Succinate--CoA ligase (SUCLA2), Cavia porcellus

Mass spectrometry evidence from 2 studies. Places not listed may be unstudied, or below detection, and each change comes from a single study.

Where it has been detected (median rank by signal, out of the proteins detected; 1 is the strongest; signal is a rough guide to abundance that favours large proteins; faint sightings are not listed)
- retina  #210 of 6600 (1 study)
- choroid  #760 of 6700 (1 study)
- sclera  #1000 of 6100 (1 study)
- cochlea  #660 of 1300 (1 study)